Vitis vinifera VIT_04s0159g00040, Glutathione S-transferase 3, mitochondrial

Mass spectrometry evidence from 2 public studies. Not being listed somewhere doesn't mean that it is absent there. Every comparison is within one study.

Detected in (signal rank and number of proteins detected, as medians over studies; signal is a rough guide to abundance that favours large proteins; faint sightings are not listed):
- leaf (Vitis vinifera with Grapevine red blotch virus)  no. 2000 of 3000 (1 study)
- leaf  no. 2000 of 2900 (1 study)
- leaf petiole (Vitis vinifera with Grapevine red blotch virus)  no. 2600 of 4000 (1 study)

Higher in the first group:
- berry mesocarp of Niagara Rosada grapevine | veraison vs pre-veraison | 1.7-fold (n=3)
- berry mesocarp of Niagara Rosada grapevine | post-veraison vs pre-veraison | 2.1-fold (n=3)